## Aedes aegypti 5575512 Uncharacterized protein

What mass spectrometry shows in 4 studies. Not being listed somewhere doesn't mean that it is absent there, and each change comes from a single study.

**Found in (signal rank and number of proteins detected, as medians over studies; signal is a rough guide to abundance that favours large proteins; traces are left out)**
• testis (Aedes aegypti with Wolbachia pipientis) [#210 of 2400 (1 study)]
• larva [#330 of 860 (1 study)]
• midgut [#650 of 2900 (1 study)]
• Aag-2 cells [#500 of 1400 (1 study)]
• Aag-2 cells (Aedes aegypti with Chikungunya virus) [#490 of 1300 (1 study)]
• embryo (Aedes aegypti with Wolbachia pipientis) [#570 of 1000 (1 study)]

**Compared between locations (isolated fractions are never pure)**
• Aedes aegypti; early embryo vs testis: 3.5-fold lower (n=3)